At4g12830 – AT4g12830/T20K18_180 in Arabidopsis thaliana [AT4G12830]

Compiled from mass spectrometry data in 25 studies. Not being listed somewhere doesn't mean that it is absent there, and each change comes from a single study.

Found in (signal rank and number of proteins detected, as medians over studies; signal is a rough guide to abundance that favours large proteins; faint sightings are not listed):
- seedling: no. 1800 of 5400 (7 studies, 940 to 3100)
- leaf: no. 1400 of 2600 (5 studies, 1100 to 2400)
- rosette: no. 2100 of 4600 (2 studies, 2000 to 2200)
- whole plant: no. 2200 of 4600 (3 studies, 1500 to 2600)
- shoot: no. 3000 of 4500 (2 studies, 2000 to 4000)

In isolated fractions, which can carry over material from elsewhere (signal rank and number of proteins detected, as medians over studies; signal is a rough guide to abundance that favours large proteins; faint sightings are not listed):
- leaf, thylakoid BN-PAGE band 3: no. 55 of 380 (1 study)
- shoot, thylakoids: no. 700 of 2600 (1 study)

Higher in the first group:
- 24 h white light vs 0 h (etiolated), in whole seedlings of Arabidopsis thaliana Col-0 grown 3 days in the dark: 49-fold (n=3)
- 72 h white light vs 0 h (etiolated), in whole seedlings of Arabidopsis thaliana Col-0 grown 3 days in the dark: 180-fold (n=3)
- 96 h white light vs 0 h (etiolated), in whole seedlings of Arabidopsis thaliana Col-0 grown 3 days in the dark: 71-fold (n=3)

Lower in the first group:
- ciaf1-1 mutant vs wild type Col-0, in leaves of mature rosette of Arabidopsis thaliana: 1.4-fold (n=2)
- pNHP1 line vs wild type, in leaves of 28-day-old Arabidopsis thaliana plants: 1.6-fold (n=3)
- pNHP2 line vs wild type, in leaves of 28-day-old Arabidopsis thaliana plants: 1.7-fold (n=3)
- gun1-101 clpc1 double mutant (20 days) vs wild type (11 days), in seedlings of Arabidopsis thaliana Col-0: 2.3-fold (n=3)
- proUBQ10::sfGFP-MfnG (OMY-producing) vs wild type, in shoots of 14-day-old Arabidopsis thaliana seedlings grown on MS Gelzan plates: 2.1-fold (n=3)

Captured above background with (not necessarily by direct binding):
- YFP-PAD4 pull-down vs YFP alone, in GFP-trap pull-downs from rosette leaves of Arabidopsis thaliana 6 h after Pf0-1 avrRps4 infiltration: 2.2-fold (n=4)
- SWP73B-YFP pull-down vs YFP-only control, in anti-GFP pull-downs from three-week-old Arabidopsis thaliana plants: 2.6-fold (n=6)